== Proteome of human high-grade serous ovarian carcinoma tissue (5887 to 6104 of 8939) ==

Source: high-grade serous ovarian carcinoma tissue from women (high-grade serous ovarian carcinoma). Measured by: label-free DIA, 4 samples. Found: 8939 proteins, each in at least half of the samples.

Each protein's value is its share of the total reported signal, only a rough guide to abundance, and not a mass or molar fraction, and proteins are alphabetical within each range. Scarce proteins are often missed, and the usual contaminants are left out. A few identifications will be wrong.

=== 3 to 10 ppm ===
ABCB8 (Mitochondrial potassium channel ATP-binding subunit) [Q9NUT2]; ABHD5 (1-acylglycerol-3-phosphate O-acyltransferase ABHD5) [Q8WTS1]; ACBD7 (Acyl-CoA-binding domain-containing protein 7) [Q8N6N7]; ACTR3B (Actin-related protein 3B) [Q9P1U1]; ACTR6 (Actin-related protein 6) [Q9GZN1]; ACVR1 (Activin receptor type-1) [Q04771]; ADAM15 (Disintegrin and metalloproteinase domain-containing protein 15) [Q13444]; AFAP1 (Actin filament-associated protein 1) [Q8N556]; AFAP1L2 (Actin filament-associated protein 1-like 2) [Q8N4X5]; AFF4 (AF4/FMR2 family member 4) [Q9UHB7]; AK6 (Adenylate kinase isoenzyme 6) [Q9Y3D8]; AKAP13 (A-kinase anchor protein 13) [Q12802]; ALKBH7 (Alpha-ketoglutarate-dependent dioxygenase alkB homolog 7, mitochondrial) [Q9BT30]; AMZ2 (Archaemetzincin-2) [Q86W34]; ANAPC16 (Anaphase-promoting complex subunit 16) [Q96DE5].
ANKMY2 (Ankyrin repeat and MYND domain-containing protein 2) [Q8IV38]; APTX (Aprataxin) [Q7Z2E3]; ARHGAP26 (Rho GTPase-activating protein 26) [Q9UNA1]; ARHGEF10 (Rho guanine nucleotide exchange factor 10) [O15013]; ARL14EP (ARL14 effector protein) [Q8N8R7]; ARL15 (ADP-ribosylation factor-like protein 15) [Q9NXU5]; ATF2 (Cyclic AMP-dependent transcription factor ATF-2) [P15336]; ATN1 (Atrophin-1) [P54259]; ATP7A (Copper-transporting ATPase 1) [Q04656]; ATP9B (Probable phospholipid-transporting ATPase IIB) [O43861]; BBX (HMG box transcription factor BBX) [Q8WY36]; C15orf40 (UPF0235 protein C15orf40) [Q8WUR7]; C2orf76 (UPF0538 protein C2orf76) [Q3KRA6]; C5AR1 (C5a anaphylatoxin chemotactic receptor 1) [P21730]; CASKIN2 (Caskin-2) [Q8WXE0].
CDC123 (Translation initiation factor eIF2 assembly protein) [O75794]; CDKN1B (Cyclin-dependent kinase inhibitor 1B) [P46527]; CEBPB (CCAAT/enhancer-binding protein beta) [P17676]; CFP (Properdin) [P27918]; CHKB (Choline/ethanolamine kinase) [Q9Y259]; CLIC2 (Chloride intracellular channel protein 2) [O15247]; CLIC6 (Chloride intracellular channel protein 6) [Q96NY7]; COA7 (Cytochrome c oxidase assembly factor 7) [Q96BR5]; COQ3 (Ubiquinone biosynthesis O-methyltransferase, mitochondrial) [Q9NZJ6]; CORO2B (Coronin-2B) [Q9UQ03]; CSF1R (Macrophage colony-stimulating factor 1 receptor) [P07333]; CTDSP1 (Carboxy-terminal domain RNA polymerase II polypeptide A small phosphatase 1) [Q9GZU7]; CTTNBP2NL (CTTNBP2 N-terminal-like protein) [Q9P2B4]; CWC27 (Spliceosome-associated protein CWC27 homolog) [Q6UX04]; DERPC (Decreased expression in renal and prostate cancer protein) [P0CG12].
DGCR8 (Microprocessor complex subunit DGCR8) [Q8WYQ5]; DHX40 (Probable ATP-dependent RNA helicase DHX40) [Q8IX18]; DOCK8 (Dedicator of cytokinesis protein 8) [Q8NF50]; DOLPP1 (Dolichyldiphosphatase 1) [Q86YN1]; DPH5 (Diphthine methyl ester synthase) [Q9H2P9]; DVL1/DVL1P1 (Segment polarity protein dishevelled homolog DVL-1) [O14640]; EIF2AK4 (eIF-2-alpha kinase GCN2) [Q9P2K8]; ELAVL4 (ELAV-like protein 4) [P26378]; EML1 (Echinoderm microtubule-associated protein-like 1) [O00423]; ENTPD4 (Ectonucleoside triphosphate diphosphohydrolase 4) [Q9Y227]; EPB41L5 (Band 4.1-like protein 5) [Q9HCM4]; EPN2 (Epsin-2) [O95208]; ERI1 (3'-5' exoribonuclease 1) [Q8IV48]; ESRP2 (Epithelial splicing regulatory protein 2) [Q9H6T0]; FADS2 (Acyl-CoA 6-desaturase) [O95864].
FCF1 (rRNA-processing protein FCF1 homolog) [Q9Y324]; FZD1 (Frizzled-1) [Q9UP38]; GALNT4 (Polypeptide N-acetylgalactosaminyltransferase 4) [Q8N4A0]; GAS1 (Growth arrest-specific protein 1) [P54826]; GGA3 (ADP-ribosylation factor-binding protein GGA3) [Q9NZ52]; GIGYF1 (GRB10-interacting GYF protein 1) [O75420]; GK (Glycerol kinase) [P32189]; GP1BA (Platelet glycoprotein Ib alpha chain) [P07359]; GPM6B (Neuronal membrane glycoprotein M6-b) [Q13491]; GPS2 (G protein pathway suppressor 2) [Q13227]; GRHL2 (Grainyhead-like protein 2 homolog) [Q6ISB3]; GUCY1B1 (Guanylate cyclase soluble subunit beta-1) [Q02153]; HACL1 (2-hydroxyacyl-CoA lyase 1) [Q9UJ83]; HELLS (Lymphoid-specific helicase) [Q9NRZ9]; HIP1R (Huntingtin-interacting protein 1-related protein) [O75146].
HOMER3 (Homer protein homolog 3) [Q9NSC5]; HSD11B2 (11-beta-hydroxysteroid dehydrogenase type 2) [P80365]; HVCN1 (Voltage-gated hydrogen channel 1) [Q96D96]; ICAM3 (Intercellular adhesion molecule 3) [P32942]; IFT140 (Intraflagellar transport protein 140 homolog) [Q96RY7]; IFT22 (Intraflagellar transport protein 22 homolog) [Q9H7X7]; IFT74 (Intraflagellar transport protein 74 homolog) [Q96LB3]; IGDCC4 (Immunoglobulin superfamily DCC subclass member 4) [Q8TDY8]; IGFBP4 (Insulin-like growth factor-binding protein 4) [P22692]; IGKV1-8 (Immunoglobulin kappa variable 1-8) [A0A0C4DH67]; IMPA2 (Inositol monophosphatase 2) [O14732]; INPP5A (Inositol polyphosphate-5-phosphatase A) [Q14642]; IREB2 (Iron-responsive element-binding protein 2) [P48200]; ISG20L2 (Interferon-stimulated 20 kDa exonuclease-like 2) [Q9H9L3]; KCTD10 (BTB/POZ domain-containing adapter for CUL3-mediated RhoA degradation protein 3) [Q9H3F6].
KIF1B (Kinesin-like protein KIF1B) [O60333]; KIF1C (Kinesin-like protein KIF1C) [O43896]; KIF3B (Kinesin-like protein KIF3B) [O15066]; KMT2C (Histone-lysine N-methyltransferase 2C) [Q8NEZ4]; L1RE1 (LINE-1 retrotransposable element ORF1 protein) [Q9UN81]; LAMA2 (Laminin subunit alpha-2) [P24043]; LAMB4 (Laminin subunit beta-4) [A4D0S4]; LDB3 (LIM domain-binding protein 3) [O75112]; LENG8 (Leukocyte receptor cluster member 8) [Q96PV6]; LIMD2 (LIM domain-containing protein 2) [Q9BT23]; LRCH1 (Leucine-rich repeat and calponin homology domain-containing protein 1) [Q9Y2L9]; LYVE1 (Lymphatic vessel endothelial hyaluronic acid receptor 1) [Q9Y5Y7]; MALT1 (Mucosa-associated lymphoid tissue lymphoma translocation protein 1) [Q9UDY8]; MAP3K11 (Mitogen-activated protein kinase kinase kinase 11) [Q16584]; MAP3K7 (Mitogen-activated protein kinase kinase kinase 7) [O43318].
MAZ (Myc-associated zinc finger protein) [P56270]; MBL2 (Mannose-binding protein C) [P11226]; MGLL (Monoglyceride lipase) [Q99685]; MICAL1 ([F-actin]-monooxygenase MICAL1) [Q8TDZ2]; MIF4GD (MIF4G domain-containing protein) [A9UHW6]; MPHOSPH8 (M-phase phosphoprotein 8) [Q99549]; MRFAP1 (MORF4 family-associated protein 1) [Q9Y605]; MRPL30 (Large ribosomal subunit protein uL30m) [Q8TCC3]; MSH4 (MutS protein homolog 4) [O15457]; MTIF3 (Translation initiation factor IF-3, mitochondrial) [Q9H2K0]; NCAPH (Condensin complex subunit 2) [Q15003]; NCOA6 (Nuclear receptor coactivator 6) [Q14686]; NEO1 (Neogenin) [Q92859]; NFATC4 (Nuclear factor of activated T-cells, cytoplasmic 4) [Q14934]; NME7 (Nucleoside diphosphate kinase homolog 7) [Q9Y5B8].
NMNAT3 (Nicotinamide/nicotinic acid mononucleotide adenylyltransferase 3) [Q96T66]; NOL10 (Nucleolar protein 10) [Q9BSC4]; NRP2 (Neuropilin-2) [O60462]; OGFOD1 (Prolyl 3-hydroxylase OGFOD1) [Q8N543]; ORC5 (Origin recognition complex subunit 5) [O43913]; OSBPL7 (Oxysterol-binding protein-related protein 7) [Q9BZF2]; PAXBP1 (PAX3- and PAX7-binding protein 1) [Q9Y5B6]; PCLAF (PCNA-associated factor) [Q15004]; PDK2 ([Pyruvate dehydrogenase (acetyl-transferring)] kinase isozyme 2, mitochondrial) [Q15119]; PDZD8 (PDZ domain-containing protein 8) [Q8NEN9]; PGS1 (CDP-diacylglycerol--glycerol-3-phosphate 3-phosphatidyltransferase, mitochondrial) [Q32NB8]; PHC2 (Polyhomeotic-like protein 2) [Q8IXK0]; PHF2 (Lysine-specific demethylase PHF2) [O75151]; PIGO (GPI ethanolamine phosphate transferase 3, catalytic subunit) [Q8TEQ8]; PIGR (Polymeric immunoglobulin receptor) [P01833].
PIK3CA (Phosphatidylinositol 4,5-bisphosphate 3-kinase catalytic subunit alpha isoform) [P42336]; PIK3CD (Phosphatidylinositol 4,5-bisphosphate 3-kinase catalytic subunit delta isoform) [O00329]; PIP5K1A (Phosphatidylinositol 4-phosphate 5-kinase type-1 alpha) [Q99755]; PKLR (Pyruvate kinase PKLR) [P30613]; PLXNA1 (Plexin-A1) [Q9UIW2]; PMS2 (Mismatch repair endonuclease PMS2) [P54278]; POLR3D (DNA-directed RNA polymerase III subunit RPC4) [P05423]; POLRMT (DNA-directed RNA polymerase, mitochondrial) [O00411]; POMGNT1 (Protein O-linked-mannose beta-1,2-N-acetylglucosaminyltransferase 1) [Q8WZA1]; POU2F1 (POU domain, class 2, transcription factor 1) [P14859]; PPP1R13L (RelA-associated inhibitor) [Q8WUF5]; PPP1R9B (Neurabin-2) [Q96SB3]; PREX1 (Phosphatidylinositol 3,4,5-trisphosphate-dependent Rac exchanger 1 protein) [Q8TCU6]; PRIM1 (DNA primase small subunit) [P49642]; PROSER2 (Proline and serine-rich protein 2) [Q86WR7].
PTPN2 (Tyrosine-protein phosphatase non-receptor type 2) [P17706]; PUM2 (Pumilio homolog 2) [Q8TB72]; PXK (PX domain-containing protein kinase-like protein) [Q7Z7A4]; RABEPK (Rab9 effector protein with kelch motifs) [Q7Z6M1]; RASA2 (Ras GTPase-activating protein 2) [Q15283]; RASSF2 (Ras association domain-containing protein 2) [P50749]; RBM12B (RNA-binding protein 12B) [Q8IXT5]; RBM6 (RNA-binding protein 6) [P78332]; RELL1 (RELT-like protein 1) [Q8IUW5]; RGN (Regucalcin) [Q15493]; RICTOR (Rapamycin-insensitive companion of mTOR) [Q6R327]; RILPL1 (RILP-like protein 1) [Q5EBL4]; RIN3 (Ras and Rab interactor 3) [Q8TB24]; RNASE3 (Eosinophil cationic protein) [P12724]; RPP21 (Ribonuclease P protein subunit p21) [Q9H633].
RPS6KC1 (Ribosomal protein S6 kinase delta-1) [Q96S38]; RPUSD2 (Pseudouridylate synthase RPUSD2) [Q8IZ73]; RRP7A (Ribosomal RNA-processing protein 7 homolog A) [Q9Y3A4]; RSAD1 (Radical S-adenosyl methionine domain-containing protein 1, mitochondrial) [Q9HA92]; RSF1 (Remodeling and spacing factor 1) [Q96T23]; SDC4 (Syndecan-4) [P31431]; SDHAF2 (Succinate dehydrogenase assembly factor 2, mitochondrial) [Q9NX18]; SELENOO (Protein adenylyltransferase SelO, mitochondrial) [Q9BVL4]; SERPINA5 (Plasma serine protease inhibitor) [P05154]; SH3D19 (SH3 domain-containing protein 19) [Q5HYK7]; SHKBP1 (SH3KBP1-binding protein 1) [Q8TBC3]; SIK3 (Serine/threonine-protein kinase SIK3) [Q9Y2K2]; SLC44A4 (Choline transporter-like protein 4) [Q53GD3]; SLX9 (Ribosome biogenesis protein SLX9 homolog) [Q9NSI2]; SOX9 (Transcription factor SOX-9) [P48436].
SPOUT1 (28S rRNA (uridine-N(3))-methyltransferase) [Q5T280]; SPRYD7 (SPRY domain-containing protein 7) [Q5W111]; SSU72 (RNA polymerase II subunit A C-terminal domain phosphatase SSU72) [Q9NP77]; STARD7 (StAR-related lipid transfer protein 7, mitochondrial) [Q9NQZ5]; STEAP4 (Metalloreductase STEAP4) [Q687X5]; STK38 (Serine/threonine-protein kinase 38) [Q15208]; TAF9B (Transcription initiation factor TFIID subunit 9B) [Q9HBM6]; TAMM41 (Phosphatidate cytidylyltransferase, mitochondrial) [Q96BW9]; TFB1M (Dimethyladenosine transferase 1, mitochondrial) [Q8WVM0]; THSD4 (Thrombospondin type-1 domain-containing protein 4) [Q6ZMP0]; TIMP3 (Metalloproteinase inhibitor 3) [P35625]; TMEM126B (Complex I assembly factor TMEM126B, mitochondrial) [Q8IUX1]; TMEM164 (Transmembrane protein 164) [Q5U3C3]; TMEM181 (Transmembrane protein 181) [Q9P2C4]; TMEM222 (Transmembrane protein 222) [Q9H0R3].
TMEM9 (Proton-transporting V-type ATPase complex assembly regulator TMEM9) [Q9P0T7]; TMPPE (Transmembrane protein with metallophosphoesterase domain) [Q6ZT21]; TNFAIP8 (Tumor necrosis factor alpha-induced protein 8) [O95379]; TRAPPC12 (Trafficking protein particle complex subunit 12) [Q8WVT3]; TUBB1 (Tubulin beta-1 chain) [Q9H4B7]; UAP1L1 (UDP-N-acetylhexosamine pyrophosphorylase-like protein 1) [Q3KQV9]; UBAC2 (Ubiquitin-associated domain-containing protein 2) [Q8NBM4]; ULK3 (Serine/threonine-protein kinase ULK3) [Q6PHR2]; USP46 (Ubiquitin carboxyl-terminal hydrolase 46) [P62068]; UTP14A (U3 small nucleolar RNA-associated protein 14 homolog A) [Q9BVJ6]; UTP23 (rRNA-processing protein UTP23 homolog) [Q9BRU9]; UXS1 (UDP-glucuronic acid decarboxylase 1) [Q8NBZ7]; VAV2 (Guanine nucleotide exchange factor VAV2) [P52735]; VGLL4 (Transcription cofactor vestigial-like protein 4) [Q14135]; XRCC4 (DNA repair protein XRCC4) [Q13426].
YJU2 (Splicing factor YJU2) [Q9BW85]; ZBTB2 (Zinc finger and BTB domain-containing protein 2) [Q8N680]; ZC3H7A (Zinc finger CCCH domain-containing protein 7A) [Q8IWR0]; ZC3H7B (Zinc finger CCCH domain-containing protein 7B) [Q9UGR2]; ZFYVE16 (Zinc finger FYVE domain-containing protein 16) [Q7Z3T8]; ZMYM1 (Zinc finger MYM-type protein 1) [Q5SVZ6]; ZNF346 (Zinc finger protein 346) [Q9UL40]; ZNF646 (Zinc finger protein 646) [O15015].